**Uroporphyrinogen decarboxylase (hemE) in Bordetella pertussis**

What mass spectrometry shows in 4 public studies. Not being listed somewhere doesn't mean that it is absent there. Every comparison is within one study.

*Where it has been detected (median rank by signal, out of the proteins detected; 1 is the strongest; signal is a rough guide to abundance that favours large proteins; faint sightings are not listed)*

cultured cells — rank 880 of 1500 (3 studies, 540 to 1000)

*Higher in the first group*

hfq deletion vs wild type, both in iron-replete medium [Bordetella pertussis Tohama I cultured in Steiner-Scholte medium]: quantified only in hfq mutant iron-replete (n=4)

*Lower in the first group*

hfq deletion vs wild type, both in iron-depleted medium [Bordetella pertussis Tohama I cultured in Steiner-Scholte medium]: quantified only in WT iron-depleted (n=4)
iron-depleted vs iron-replete medium, hfq mutant [Bordetella pertussis Tohama I cultured in Steiner-Scholte medium]: quantified only in hfq mutant iron-replete (n=4)
JN1 rplN 5'-UTR mutant vs wild type [Bordetella pertussis Tohama I bacterial cells grown in Stainer-Scholte medium]: 1.8-fold (n=3)